prpf4 U4/U6 small nuclear ribonucleoprotein Prp4 in Danio rerio

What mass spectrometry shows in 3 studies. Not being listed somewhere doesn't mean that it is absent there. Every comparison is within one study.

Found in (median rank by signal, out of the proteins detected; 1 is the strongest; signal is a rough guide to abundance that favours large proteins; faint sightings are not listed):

- PAC2 cells | no. 1900 of 6400 (1 study)
- larval trunk | no. 3700 of 5700 (1 study)
- liver | no. 3500 of 5200 (1 study)

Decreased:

- zebrafish PAC2 embryonic cell line cultured cells; day 28 (late stationary phase) vs day 4 (early exponential phase): 1.7x (n=3)